atp5e ATP synthase F1 subunit epsilon in Danio rerio

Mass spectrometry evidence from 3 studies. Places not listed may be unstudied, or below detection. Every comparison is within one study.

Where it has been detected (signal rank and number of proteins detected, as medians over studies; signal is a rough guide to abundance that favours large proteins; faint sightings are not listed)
embryo — #260 of 7700 (1 study)
ventricle — #240 of 5000 (1 study)
atrium — #270 of 5300 (1 study)
larval trunk — #600 of 5700 (1 study)